## Mycobacterium tuberculosis Uncharacterized protein Rv2030c (Rv2030c)

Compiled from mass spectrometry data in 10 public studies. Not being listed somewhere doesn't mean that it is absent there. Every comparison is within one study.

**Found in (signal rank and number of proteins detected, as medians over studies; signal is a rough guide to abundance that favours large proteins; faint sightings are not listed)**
* cultured cells [no. 200 of 2100 (10 studies, middle half 67 to 500)]

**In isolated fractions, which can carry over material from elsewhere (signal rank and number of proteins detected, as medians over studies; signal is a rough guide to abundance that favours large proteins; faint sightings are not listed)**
* cultured cells, culture medium [no. 160 of 780 (1 study)]

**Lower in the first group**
* Mycobacterium tuberculosis H37Ra cells grown in 7H9 medium with OADC; corramycin (0.125x MIC, 5 d) vs DMSO: 5.2-fold (n=4)
* cell lysate of Mycobacterium tuberculosis clinical isolate S169 cultures; acid stress pH 4.5 vs pH 6.5: 16-fold (n=3)
* culture supernatant of Mycobacterium tuberculosis; streptomycin and telaprevir vs streptomycin alone: 1.8-fold (n=3)